Title: 60S ribosomal protein L22-2 (LOC100192778), Zea mays [B4FCK9]

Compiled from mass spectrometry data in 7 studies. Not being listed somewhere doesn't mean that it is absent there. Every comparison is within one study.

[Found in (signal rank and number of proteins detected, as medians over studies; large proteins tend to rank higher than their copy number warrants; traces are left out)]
- leaf [rank 440 of 1600 (2 studies, 260 to 630)]
- root (Zea mays with Herbaspirillum seropedicae) [rank 410 of 1000 (1 study)]
- root [rank 420 of 1000 (4 studies, 78 to 460)]

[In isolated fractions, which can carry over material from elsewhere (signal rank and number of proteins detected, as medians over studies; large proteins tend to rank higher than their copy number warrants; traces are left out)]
- leaf, depleted of abundant proteins [rank 400 of 2100 (1 study)]

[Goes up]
- PEG osmotic stress vs control in tolerant line, in leaves of popcorn maize seedlings of the osmotic-tolerant inbred line 1824-2: 2.2x (n=3)
- PEG osmotic stress vs control in sensitive line, in leaves of popcorn maize seedlings of the osmotic-sensitive inbred line 1877-3: 3.4x (n=3)